2'-Deoxyinosine

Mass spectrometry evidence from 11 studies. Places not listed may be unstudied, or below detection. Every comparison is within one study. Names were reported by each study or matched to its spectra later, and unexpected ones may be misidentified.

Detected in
- feces (Mus musculus)  2 studies
- cecum (Mus musculus)  2 studies
- liver (Homo sapiens)  1 study
- xenograft tumor (Homo sapiens with Mus musculus)  1 study
- IMR-90 cells (Homo sapiens)  1 study
- liver (Macaca fascicularis)  1 study
- hepatic portal vein serum (Macaca fascicularis)  1 study
- cecum (Mus musculus with Escherichia coli)  1 study
- spleen B cells (Mus musculus)  1 study
- cecal contents (Mus musculus)  1 study
- colon mucosa (Mus musculus)  1 study
- small intestine contents (microbial community with Mus musculus)  1 study

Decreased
- 14SM colonization vs germ-free, both on fiber-free diet, in cecal contents of BALB/c mice colonized with a 14-member synthetic human gut microbiota vs cecal contents of germ-free BALB/c mice: quantified only in GF fiber-free (n=4)
- 14SM colonization vs germ-free, both on fiber-rich diet, in cecal contents of BALB/c mice colonized with a 14-member synthetic human gut microbiota vs cecal contents of germ-free BALB/c mice: quantified only in GF fiber-rich (n=4)
- Bacteroides acidifaciens colonization vs germ-free, in feces of germ-free C57BL/6 mice: quantified only in germ-free (n=4)
- Clostridia consortium colonization vs germ-free, in feces of germ-free C57BL/6 mice: quantified only in germ-free (n=4)
- Escherichia coli colonization vs germ-free, in feces of germ-free C57BL/6 mice: quantified only in germ-free (n=3)
- SCAP knockout vs wild type, anti-CD40 24 h, in splenic B cells isolated from mice: 1.7x (n=4)